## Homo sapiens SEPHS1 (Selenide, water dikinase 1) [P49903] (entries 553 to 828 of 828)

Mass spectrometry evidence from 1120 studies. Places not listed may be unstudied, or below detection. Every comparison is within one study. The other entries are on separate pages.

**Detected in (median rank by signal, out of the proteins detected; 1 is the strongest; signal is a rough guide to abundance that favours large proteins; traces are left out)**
- cultured adipocytes	#2600 of 6000 (1 study)
- sputum	#1700 of 2600 (1 study)
- MRC-5 cells	#2400 of 4700 (2 studies, 1300 to 3400)
- PC-3 and PC-3M cells	#1800 of 2600 (1 study)
- A-498 cells	#2500 of 5300 (2 studies, 1700 to 3300)
- HCCLM3 cells	#2600 of 5800 (1 study)
- 293T cells (Homo sapiens with Severe acute respiratory syndrome coronavirus 2)	#3000 of 7600 (1 study)
- bone marrow mesenchymal stromal cells	#2400 of 4800 (2 studies, 2100 to 2700)
- Hs 766T cells	#1800 of 2700 (1 study)
- gingival fibroblasts (Homo sapiens with Human alphaherpesvirus 1)	#2500 of 5200 (1 study)
- TEX cells	#2800 of 6800 (1 study)
- UPMM2 cells	#1900 of 3000 (1 study)
- fibroblasts	#2900 of 6800 (5 studies, 2200 to 4300)
- exocrine pancreas parenchyma	#2700 of 5900 (1 study)
- epithelial cells	#1900 of 2900 (1 study)
- cerebellum	#2000 of 3300 (3 studies, 940 to 2300)
- HEK293A cells	#2300 of 4400 (1 study)
- placental villi	#2000 of 3200 (1 study)
- adipocytes	#1900 of 3000 (1 study)
- OVCAR-3 cells	#3300 of 8700 (2 studies, 2300 to 4200)
- subcutaneous adipose tissue	#2400 of 4800 (2 studies, 1300 to 3600)
- Merkel cell carcinoma xenograft tumor (Homo sapiens with Mus musculus)	#3600 of 11000 (1 study)
- adipose-derived stem cells	#2000 of 3100 (1 study)
- right ventricle myocardium	#1800 of 2600 (1 study)
- Hs 578T cells	#2700 of 5600 (2 studies, 1400 to 3900)
- BLM cells	#3100 of 7700 (1 study)
- embryoid bodies	#3000 of 7200 (1 study)
- SCC61 cells	#2000 of 3300 (1 study)
- adipose tissue mast cells	#1900 of 3000 (1 study)
- MUTZ-3 cells	#2300 of 4200 (1 study)
- SNU-C5 cells	#3200 of 8000 (1 study)
- head and neck squamous cell carcinoma tumor	#3400 of 9200 (1 study)
- hepatocytes	#2100 of 3500 (5 studies, 1800 to 2300)
- activated CD4+ T cells	#2100 of 3400 (1 study)
- HFF-1 cells	#2600 of 5400 (3 studies, 2200 to 2700)
- cytotrophoblast progenitor cells	#1900 of 2900 (1 study)
- bone marrow mesenchymal stem cells	#2700 of 5500 (2 studies, 2000 to 3400)
- U937 cells	#2600 of 5400 (6 studies, 1500 to 3300)
- OCI cells	#1900 of 2900 (1 study)
- aortic smooth muscle cells	#2600 of 5300 (1 study)
- transplanted colon organoids	#2500 of 4700 (1 study)
- SKM-1 cells	#2800 of 6000 (1 study)
- mitral valve	#2000 of 3000 (1 study)
- granulosa cells	#2600 of 5200 (2 studies, 2300 to 3000)
- RC-K8 cells	#3300 of 7800 (1 study)
- ES-2 cells	#2600 of 4800 (1 study)
- oral squamous cell carcinoma	#2500 of 4600 (1 study)
- RPTEC/TERT1 cells	#2300 of 4000 (1 study)
- circulating osteoprogenitor cells	#2000 of 2900 (1 study)
- hematopoietic stem cells	#2200 of 3500 (1 study)
- kidney cortex	#2500 of 4600 (2 studies, 2100 to 2900)
- vertebra bone marrow	#2700 of 5400 (1 study)
- EA.hy926 cells	#3300 of 7900 (2 studies, 2100 to 4500)
- bile duct	#2500 of 4600 (1 study)
- dentate gyrus	#2600 of 4900 (1 study)
- SNU-423 cells	#3100 of 6600 (1 study)
- HUVEC-CS cells	#2900 of 5900 (1 study)
- hippocampal graft (Homo sapiens with Mus musculus)	#3300 of 7600 (1 study)
- ABC-1 cells	#2200 of 3300 (1 study)
- THP-1 macrophages (Homo sapiens with Vaccinia virus)	#3200 of 7200 (1 study)
- bone marrow plasma cells	#2700 of 4900 (2 studies, 1900 to 3400)
- ovarian clear cell carcinoma cells	#3000 of 6100 (1 study)
- epidermis of skin equivalent	#2300 of 3700 (1 study)
- colon submucosa/wall	#2100 of 3000 (1 study)
- osteoblasts	#3200 of 7100 (1 study)
- colon	#2600 of 4600 (4 studies, 1900 to 2900)
- liver sinusoidal endothelial cells	#3200 of 6800 (1 study)
- SK-MEL-147 cells	#3400 of 8000 (1 study)
- brain	#2800 of 5100 (3 studies, 160 to 3700)
- meibomian gland carcinoma cells	#2400 of 3800 (1 study)
- SeAx cells	#2300 of 3500 (1 study)
- fibroblasts (Homo sapiens with Murine respirovirus)	#3300 of 7300 (1 study)
- skull	#2600 of 4200 (2 studies, 2300 to 2900)
- KYSE-270 cells	#3600 of 8300 (1 study)
- mesangial cells	#3300 of 6800 (1 study)
- NIH:OVCAR-3 cells	#2800 of 4900 (1 study)
- imBMEP-A cells	#2400 of 3500 (1 study)
- JJN-3 cells	#3700 of 8400 (1 study)
- BT-20 cells	#3100 of 6000 (2 studies, 1600 to 4600)
- VL-17A cells	#3100 of 6100 (1 study)
- Huh7 cells (Homo sapiens with MERS coronavirus)	#3300 of 6900 (1 study)
- pancreatic stroma	#2900 of 5300 (1 study)
- ovarian carcinoma	#2700 of 4400 (1 study)
- soleus muscle	#3100 of 5800 (1 study)
- pancreatic neuroendocrine neoplasm	#3400 of 7000 (1 study)
- astrocytes (Homo sapiens with Human immunodeficiency virus 1 with Severe acute respiratory syndrome coronavirus 2)	#3000 of 5600 (1 study)
- SiHa cells (Homo sapiens with Human papillomavirus type 16)	#2600 of 3900 (1 study)
- mammary xenograft tumor (Homo sapiens with Mus musculus)	#3700 of 8100 (1 study)
- HaCaT cells (Homo sapiens with Human alphaherpesvirus 1)	#3100 of 5800 (1 study)
- giant cell tumor of bone cells	#3500 of 7000 (1 study)
- HFFF2 cells (Homo sapiens with Human betaherpesvirus 5)	#3500 of 6800 (1 study)
- skin fibroblasts	#2800 of 4400 (5 studies, 2000 to 3900)
- HLE-B3 cells	#2900 of 4600 (1 study)
- KBM-7 cells	#3700 of 7500 (1 study)
- rectal cancer	#2700 of 4000 (1 study)
- skull bone marrow	#2800 of 4300 (1 study)
- astrocytes (Homo sapiens with Severe acute respiratory syndrome coronavirus 2)	#3200 of 5600 (1 study)
- hepatic stellate cells	#3500 of 6400 (1 study)
- astrocytes	#3200 of 5600 (1 study)
- nasal epithelium ALI culture	#2800 of 4300 (1 study)
- SCC13 cells	#2900 of 4400 (1 study)
- pleura	#3200 of 5500 (1 study)
- nasal epithelium ALI culture (Homo sapiens with Severe acute respiratory syndrome coronavirus 2)	#2900 of 4300 (1 study)
- right atrium	#3200 of 5200 (2 studies, 3000 to 3400)
- HL-60 cells	#3300 of 5700 (3 studies, 2100 to 3500)
- left atrium	#3200 of 5300 (1 study)
- WM239A cells	#3800 of 7200 (1 study)
- MEL202 R625G-DEG cells	#4000 of 7900 (1 study)
- MRC-5 cells (Homo sapiens with Simian adenovirus Y25 with Severe acute respiratory syndrome coronavirus 2)	#3400 of 5900 (1 study)
- fibroblasts (Homo sapiens with Human betaherpesvirus 5)	#3800 of 6900 (1 study)
- kidney tubules	#3200 of 5000 (1 study)
- interventricular septum	#3500 of 5400 (1 study)
- HFFF2 cells	#3900 of 6700 (1 study)
- Flp-In T-REx 293 cells	#4400 of 8300 (1 study)
- thoracic aorta	#4100 of 6800 (1 study)
- craniopharyngioma	#3600 of 5300 (1 study)
- valve interstitial cells	#4500 of 7600 (1 study)
- patient-derived tumoroids	#4200 of 6600 (1 study)
- pelvis bone marrow	#3800 of 5500 (1 study)
- kidney tubular epithelial cells	#5100 of 9200 (1 study)
- synovial membrane	#4500 of 7000 (1 study)
- prefrontal cortex	#5100 of 8500 (1 study)
- OV231 cells	#4700 of 7200 (1 study)

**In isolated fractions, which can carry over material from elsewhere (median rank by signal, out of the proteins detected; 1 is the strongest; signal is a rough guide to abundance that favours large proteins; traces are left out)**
- induced pluripotent stem cells, culture medium	#300 of 1600 (1 study)
- Man-13 embryonic stem cells, culture medium	#410 of 2300 (1 study)
- HD-MB03 cells, nucleus	#500 of 2200 (1 study)
- U2OS cells, microtubule-enriched residue	#590 of 2800 (1 study)
- HCT116 cells, culture medium	#560 of 2500 (1 study)
- glioblastoma cells, culture medium	#580 of 2300 (2 studies, 580 to 590)
- HEK293 cells, soluble fraction	#800 of 4300 (1 study)
- iPSC-derived motor neurons, synaptosomes	#730 of 3300 (1 study)
- SW480 cells, culture medium	#920 of 5100 (1 study)
- THP-1 cells, culture medium	#570 of 2000 (1 study)
- naive pluripotent stem cells, chromatin	#970 of 5600 (1 study)
- PC-3 cells, membranes	#890 of 4600 (1 study)
- HEK293F cells, cytoplasm	#1000 of 5700 (1 study)
- pancreatic ductal adenocarcinoma cells, secretome	#790 of 3100 (1 study)
- fibroblasts, nucleus (Homo sapiens with Murine respirovirus)	#1200 of 6600 (1 study)
- LS1034 cells, culture medium	#1100 of 5700 (1 study)
- fibroblasts, nucleus	#1200 of 6600 (1 study)
- SU-DHL-5 cells, chromatin	#900 of 3400 (1 study)
- induced pluripotent stem cells, mitochondria-enriched membranes	#910 of 3300 (1 study)
- IMR-90 cells, soluble fraction	#1400 of 7100 (1 study)
- HUVEC, culture medium	#920 of 3100 (1 study)
- HEK293F cells, nucleus	#1300 of 5100 (1 study)
- engineered vascular tissue, soluble extract	#1700 of 8100 (1 study)
- NGP cells, plasma membrane	#1400 of 5500 (1 study)
- engineered vascular tissue, ECM-enriched extract (guanidine)	#2000 of 7800 (1 study)

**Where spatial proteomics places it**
- nucleus	NCI-H1568 cells, NCI-H1975 cells, NCI-H2009 cells, U2OS cells, HEK293 cells
- cytosol	SGBS adipocytes, SGBS preadipocytes, iNeurons, iPSC-CMs

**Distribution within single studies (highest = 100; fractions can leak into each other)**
- haematopoietic and lymphoid cancer cell lines 100, kidney cancer cell lines 68, prostate cancer cell lines 67, soft tissue cancer cell lines 64, down to central nervous system cancer cell lines 38
- induced pluripotent stem cells 100, cortical neurons 40, neural progenitor cells 32
- induced pluripotent stem cells 100, embryoid bodies 70, foreskin fibroblasts 19
- induced pluripotent stem cells 100, HT-29 cells 33, RKO cells 19
- embryonic stem cells 100, embryoid bodies 74, foreskin fibroblasts 47
- embryonic stem cells 100, embryoid bodies 70, foreskin fibroblasts 42
- HEL92.1.7 cells 100, Kasumi-1 cells 90, KG-1a cells 90, SD-1 cells 86, down to HL-60 cells 28
- RPMI-7951 cells 100, A375 cells 64, SH-4 cells 57, SK-MEL-1 cells 51, down to SK-MEL-3 cells 30
- COR-L24 cells 100, TT cells 69, SU.86.86 cells 58, KYSE-270 cells 33
- embryonic stem cells 100, 2102Ep cells 61, foreskin fibroblasts 16
- induced pluripotent stem cells 100, iPSC-derived endothelial cells 36, HUVEC 33
- stromal vascular fraction 100, white adipose tissue 40
- U2OS cells 100, RPE1 cells 76, HEK293T cells 63, HCT116 cells 43
- PLC/PRF/5 cells 100, SNU-387 cells 79, HuH-1 cells 75, HepG2 cells 70, down to SNU-182 cells 43
- NCI-H2030 cells 100, Jurkat cells 76, MCF7 cells 64, K562 cells 60, down to SK-MEL-147 cells 37
- AsPC-1 cells 100, Panc 10.05 cells 78, SW1990 cells 74, MIA PaCa-2 cells 68, down to PANC-1 cells 41
- PLC/PRF/5 cells 100, SNU-387 cells 79, HuH-1 cells 75, HepG2 cells 70, down to PH5CH-LTm cells 42
- NLF cells 100, SH-SY5Y cells 47, NBL-S cells 41

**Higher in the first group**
- chromatin fraction of human BLaER1 cells; 24 h after induction vs uninduced, both DMSO vehicle: 1.8-fold (n=3)
- surgically resected breast tissue from patients with triple-negative breast cancer; triple-negative breast tumor vs matched adjacent non-tumor tissue: 1.6-fold (n=9)
- primary normal human bronchial epithelial cells (NHBE) grown in culture; SARS-CoV-2 infection vs mock, both vehicle-treated: 1.5-fold (n=6)
- human BT-549 breast cancer cells vs human MCF-10A breast epithelial cells; BT-549 triple-negative breast cancer cells vs non-tumorigenic MCF-10A cells: 2.6-fold (n=9)
- engineered cardiac microtissues from human embryonic stem cell-derived cardiomyocytes and fibroblasts; hESC-macrophage engraftment vs no macrophages, day 3: 1.5-fold (n=7)
- conditioned medium of human DiFi colorectal cancer cells; 3D bioreactor vs 2D plate culture, exomeres: 5.6-fold (n=3)
- esophageal biopsies from humans; Barrett's esophagus vs normal esophagus: 2.1-fold (n=5)
- human HEK293 cells; MRPS27 knockout vs wild type: 1.8-fold (n=4)
- hepatic progenitor cells (day 9 of differentiation) derived from human embryonic stem cells; HNF4A DNA-binding domain deletion vs wild type, at day 9: 1.6-fold (n=4)
- immature hepatocytes (day 16 of differentiation) derived from human embryonic stem cells; HNF4A DNA-binding domain deletion vs wild type, at day 16: 1.6-fold (n=4)
- human induced pluripotent stem cells 201B7 vs human dermal fibroblasts HDF1388 in culture; iPSC 201B7 vs parental dermal fibroblasts: 4.6-fold (n=3)
- kidney organoids differentiated from human induced pluripotent stem cells; day 34 vs day 22 of differentiation: 1.6-fold (n=3)
- human MDA-MB-231 breast cancer cells vs human MCF-10A breast epithelial cells; MDA-MB-231 triple-negative breast cancer cells vs non-tumorigenic MCF-10A cells: 1.7-fold (n=9)
- human MHH-ES-1 Ewing sarcoma cells with doxycycline-inducible EWSR1-FLI1 shRNA; doxycycline-induced EWSR1-FLI1 knockdown vs untreated: 1.8-fold (n=3)
- extracellular vesicles secreted by human MOLM-14 acute myeloid leukemia cells; 100 nM crenolanib vs DMSO control: 1.9-fold (n=3)
- extracellular vesicles secreted by human MOLM-14 acute myeloid leukemia cells; 10 nM crenolanib plus 50 nM HPI-1 vs DMSO control: 1.7-fold (n=3)
- formalin-fixed paraffin-embedded pancreas tissue from people; pancreatoblastoma vs normal: 1.9-fold (n=9)
- human PaTu-8902 pancreatic cancer cells; 5 uM brequinar (7 days) vs DMSO: 2.3-fold (n=3)
- human RD embryonal rhabdomyosarcoma cells; STAU1 knockdown vs control: 2.2-fold (n=3)
- formalin-fixed paraffin-embedded soft tissue sarcoma tumours from patients; synovial sarcoma vs undifferentiated pleomorphic sarcoma: 2.8-fold (n=8)
- post-mortem middle temporal lobe grey matter from human donors; early-onset Alzheimer's disease vs age-matched cognitively unimpaired younger controls: 1.9-fold (n=11)
- human U-2 OS osteosarcoma cells; CPSF6 knockdown vs non-silencing control, both at 39 °C: 1.7-fold (n=4)
- human WaGa Merkel cell carcinoma cells; TA shRNA knockdown vs wild type (10 days): 1.6-fold (n=3)

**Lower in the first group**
- primary B cells isolated from human peripheral blood and cultured; EBV infection (2 days) vs uninfected: 1.6-fold (n=3)
- primary B cells isolated from human peripheral blood and cultured; EBV infection (4 days) vs uninfected: 1.8-fold (n=3)
- primary B cells isolated from human peripheral blood and cultured; EBV infection (7 days) vs uninfected: 1.9-fold (n=3)
- primary B cells isolated from human peripheral blood and cultured; EBV infection (14 days) vs uninfected: 1.9-fold (n=3)
- primary B cells isolated from human peripheral blood and cultured; EBV infection (28 days) vs uninfected: 1.7-fold (n=3)
- human cerebral organoids derived from stem cells; day 70 vs day 0 of differentiation: 1.4-fold (n=4)
- human cerebral organoids derived from stem cells; day 120 vs day 0 of differentiation: 1.4-fold (n=4)
- 10-week cortical organoids differentiated from human induced pluripotent stem cells vs human induced pluripotent stem cells (UCLiOO017-A-1 line); cortical organoids (IDMA medium) vs undifferentiated iPSCs: 6.9-fold (n=3)
- 10-week cortical organoids differentiated from human induced pluripotent stem cells vs human induced pluripotent stem cells (UCLiOO017-A-1 line); cortical organoids (BrainPhys medium) vs undifferentiated iPSCs: 16-fold (n=3)
- human neocortex-derived neuroepithelial stem cell cultures; 90 days of differentiation vs undifferentiated stem cells: 1.7-fold (n=3)
- embryoid bodies differentiated from human hi12 iPSCs vs human hi12 induced pluripotent stem cells; embryoid bodies vs iPSCs: 1.4-fold (n=3)
- embryoid bodies differentiated from human H9 embryonic stem cells vs human H9 embryonic stem cells; embryoid body differentiation vs undifferentiated stem cells: 1.4-fold (n=3)
- embryoid bodies differentiated from human HS980 embryonic stem cells vs human HS980 embryonic stem cells; embryoid body differentiation vs undifferentiated stem cells: 1.4-fold (n=3)
- human induced pluripotent stem cells undergoing hepatogenic differentiation; day 12 of hepatogenic differentiation vs day 0 undifferentiated: 3.7-fold (n=4)
- human induced pluripotent stem cells undergoing hepatogenic differentiation; day 12 of HC3X differentiation vs day 0 undifferentiated: 3.8-fold (n=4)
- human induced pluripotent stem cells undergoing hepatogenic differentiation; day 20 of HC3X differentiation vs day 0 undifferentiated: 4.6-fold (n=4)
- human HMC3 microglial cells; Torin2 (24 h) vs DMSO: 1.8-fold (n=3)
- human Huh7 hepatoma cells; MERS-CoV infection (24 h) vs mock: 1.3-fold (n=3)
- human IMR-32 neuroblastoma cells stably transduced with shRNA lentivirus; PHLDA1 silencing vs control shRNA: 1.9-fold (n=5)
- induced hepatocytes differentiated from human iPSCs in culture vs human induced pluripotent stem cells; induced hepatocytes vs iPSCs, both control: 1.5-fold (n=5)
- human hiPSC-derived Ngn2-induced neurons vs human hiPSCs; Ngn2-induced neurons (18 days) vs hiPSCs: 5.7-fold (n=2)
- H9 human embryonic stem cells differentiating into induced neurons by NGN2 induction; day 1 vs day 0 of neuronal differentiation: 1.4-fold (n=2)
- H9 human embryonic stem cells differentiating into induced neurons by NGN2 induction; day 2 vs day 0 of neuronal differentiation: 1.9-fold (n=2)
- H9 human embryonic stem cells differentiating into induced neurons by NGN2 induction; day 4 vs day 0 of neuronal differentiation: 2-fold (n=2)
- H9 human embryonic stem cells differentiating into induced neurons by NGN2 induction; day 6 vs day 0 of neuronal differentiation: 2.3-fold (n=2); this study has 4 more such comparisons
- human iPSC-derived NGN2-induced glial-free excitatory neurons (igNeurons) differentiated from iPSCs; 9 days of differentiation vs undifferentiated iPSCs: 3-fold (n=3)
- human iPSC-derived NGN2-induced glial-free excitatory neurons (igNeurons) differentiated from iPSCs; day 40 neurons vs undifferentiated iPSCs: 9.9-fold (n=3)
- human iPSC-derived cells carrying doxycycline-inducible NGN2, cultured feeder-free; day 7 of neuronal induction vs undifferentiated iPSCs: 3.5-fold (n=3)
- human iPSC-derived cells carrying doxycycline-inducible NGN2, cultured feeder-free; day 14 of neuronal induction vs undifferentiated iPSCs: 4.8-fold (n=3)
- human iPSC-derived cardiomyocytes; day 60 vs day 5 of maturation, wild type: 4.2-fold (n=3)
- human iPSC-derived cardiomyocytes; day 60 vs day 5 of maturation, cTnC D65A mutant: 3-fold (n=3)
- human iPSC-derived endothelial cells vs human induced pluripotent stem cells; iPSC-derived endothelial cells (day 21) vs undifferentiated iPSCs: 2.1-fold (n=3)
- human induced pluripotent stem cells differentiated into keratinocytes in culture; day 17 of differentiation vs day 0: 2.7-fold (n=5)
- human KOLF2.1J iPSCs differentiated into neurons in culture; day 7 of neuronal differentiation vs undifferentiated iPSCs: 1.6-fold (n=5)
- human KOLF2.1J iPSCs differentiated into neurons in culture; day 10 of neuronal differentiation vs undifferentiated iPSCs: 2.1-fold (n=5)
- human NGN3-inducible iPSC-derived neurons (NGN3m line) differentiated in culture; day 3 vs day 0 of doxycycline-induced NGN3 differentiation: 1.8-fold (n=3)
- human NGN3-inducible iPSC-derived neurons (NGN3m line) differentiated in culture; day 5 vs day 0 of doxycycline-induced NGN3 differentiation: 4.5-fold (n=3)
- human NGN3-inducible iPSC-derived neurons (NGN3m line) differentiated in culture; day 5 vs day 3 of doxycycline-induced NGN3 differentiation: 2.5-fold (n=3)
- human Ff-I01 iPSCs differentiated into hepatocyte-like cells in 2D culture; day 4 of differentiation vs day 0 iPSCs: 2.6-fold (n=2)
- human Ff-I01 iPSCs differentiated into hepatocyte-like cells in 2D culture; day 7 of differentiation vs day 0 iPSCs: 3.6-fold (n=3)
- human Ff-I01 iPSCs differentiated into hepatocyte-like cells in 2D culture; day 9 of differentiation vs day 0 iPSCs: 4.2-fold (n=3)
- human Ff-I01 iPSCs differentiated into hepatocyte-like cells in 2D culture; day 11 of differentiation vs day 0 iPSCs: 5-fold (n=3); this study has 3 more such comparisons
- left ventricular myocardial tissue of human adults; aortic valve stenosis vs mitral valve regurgitation: 2-fold (n=17)
- laser-microdissected cells from FFPE lymph node tissue of a patient with composite lymphoma; classical Hodgkin lymphoma cells vs small lymphocytic lymphoma cells: 2.1-fold (n=4, technical repeats)
- human MDA-MB-435 cells; CPYPP (10 µM, 24 h) vs untreated: 2-fold (n=2)
- neural progenitor cells differentiated from human induced pluripotent stem cells vs human induced pluripotent stem cells; neural progenitor cells vs pluripotent stem cells: 3.1-fold (n=6)
- 3D neural stem cell spheroids derived from human SBAD2 iPSCs by neural induction vs human SBAD2 induced pluripotent stem cells; day 21 neural stem cells vs day 0 iPSCs: 2-fold (n=5)
- human PC3 prostate cancer cells vs human RWPE-1 benign prostate epithelial cells; PC3 prostate cancer cells vs benign RWPE-1 cells, both in MEM: 2.2-fold (n=3)
- human ReNcell neural stem cells differentiated into neurons; day 8 vs day 0 of neuronal induction, 3D culture: 1.5-fold (n=2)
- human ReNcell neural stem cells differentiated into neurons; day 18 vs day 0 of neuronal induction, 3D culture: 2.1-fold (n=2)
- human SH-SY5Y neuroblastoma cells; retinoic acid in 10% FBS for 6 days vs undifferentiated: 1.6-fold (n=3)
- human pluripotent stem cells differentiating into cerebral organoids; 8 days vs 0 min of differentiation: 1.4-fold (n=4)
- human WERI-RB1 retinoblastoma cells; etoposide-resistant WERI-ETOR vs parental WERI-RB1: 1.5-fold (n=5)

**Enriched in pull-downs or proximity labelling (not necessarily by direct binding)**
- biotinylated DNA pull-downs from nuclear extracts of human glioblastoma stem cells; IQGAP3 promoter region 1 DNA pull-down vs control pull-down: quantified only in promoter region 1 (n=2)
- biotinylated DNA pull-downs from nuclear extracts of human glioblastoma stem cells; IQGAP3 promoter region 2 DNA pull-down vs control pull-down: quantified only in promoter region 2 (n=2)
- streptavidin pull-downs of biotinylated nuclear proteins from human HCT116 cells; RBM42-APEX2 pull-down vs parental control without APEX2, untreated: quantified only in RBM42-APEX2 untreated (n=3)
- streptavidin pull-downs of biotinylated nuclear proteins from human HCT116 cells; RBM42-APEX2 pull-down vs parental control without APEX2, both etoposide-treated: quantified only in RBM42-APEX2 etoposide (n=3)
- anti-FLAG pull-downs from human HEK293T cells; FLAG-USP19 pull-down vs FLAG-MXRA8 pull-down: 5.5-fold (n=4)
- RNA-binding protein pull-downs from human Jurkat T cells co-incubated with EVs from RBE cells; EV RNA-tagged pull-down vs control, 3 h co-incubation: quantified only in EV RNA 3 h (n=3)
- anti-Flag BAR pull-downs from human MCF7-Tet-Off cells with inducible ERα-Flag; ERα-Flag BAR without doxycycline vs with doxycycline (ERα-Flag silenced): 7.5-fold (n=3)
- human Group 3 medulloblastoma cells; NDP52 IP vs control IP, both irradiated: 2.3-fold (n=3)
- streptavidin pull-downs from human U2OS Flp-In T-REx cells expressing TurboID fusions, induced with tetracycline for 24 h; TurboID-TAp53β pull-down vs TurboID alone: quantified only in TAp53β (n=3)
- streptavidin pull-downs from human U2OS Flp-In T-REx cells expressing TurboID fusions, induced with tetracycline for 24 h; TurboID-Δ133p53α pull-down vs TurboID alone: quantified only in Δ133p53α (n=3)
- streptavidin pull-downs from human U2OS Flp-In T-REx cells expressing TurboID fusions, induced with tetracycline for 24 h; TurboID-Δ40p53α pull-down vs TurboID alone: quantified only in Δ40p53α (n=3)
- RIME chromatin pull-downs from human VCaP cells; SUMO2/3 pull-down vs IgG control pull-down, vehicle-treated: 12-fold (n=3)

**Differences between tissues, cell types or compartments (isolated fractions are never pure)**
- Homo sapiens; embryonal carcinoma cells vs foreskin fibroblasts: 4.1-fold higher (n=3)
- Homo sapiens; primary adipocytes vs stromal vascular fraction: 11-fold higher (n=7)
- Homo sapiens CD4+ T cells; nucleus vs cytosol, resting cells: 2.7-fold higher (n=3)
- Homo sapiens cultured cells; nucleus vs cytoplasm in mock-infected cells: 11-fold lower (n=4)
- conditioned medium of human DiFi colorectal cancer cells; supermeres vs extracellular vesicle pellet, 2D culture: quantified only in Supermere 2D (n=3)
- conditioned medium of human DiFi colorectal cancer cells; supermeres vs extracellular vesicle pellet, 3D culture: 3.9-fold higher (n=3)
- Homo sapiens; embryonic stem cells vs foreskin fibroblasts: 6.4-fold higher (n=3)
- Homo sapiens; fibroblasts vs embryonic stem cells: 4-fold lower (n=3)
- Homo sapiens; fibroblasts vs iPSCs: 5.4-fold lower (n=3)
- Homo sapiens; foreskin fibroblasts vs H9 embryonic stem cells: 2.1-fold lower (n=3)
- Homo sapiens; foreskin fibroblasts vs HS980 embryonic stem cells: 2.4-fold lower (n=3)
- Homo sapiens; HT-29 cells vs iPSCs: 2.8-fold lower (n=3)
- Homo sapiens; HUVECs vs iPSCs: 2.6-fold lower (n=3)
- Homo sapiens; hiPS cells vs HEK293 cells, both carrying inducible KRAB-dCas9: 5.8-fold higher (n=3)
- Homo sapiens; monocytes vs CD8+ T cells: 1.9-fold lower (n=4)
- Homo sapiens; PC3 vs 22RV1 cells, both vehicle controls in full medium: 2.5-fold lower (n=2)
- Homo sapiens; RKO cells vs iPSCs: 5.2-fold lower (n=3)
- Homo sapiens; SCC-25 cells vs HSC-6 cells: 3.8-fold higher (n=3)
- Homo sapiens; skull vs vertebra: 1.8-fold lower (n=15)
- Homo sapiens; whole adipose tissue vs stromal vascular fraction: 2.4-fold lower (n=7)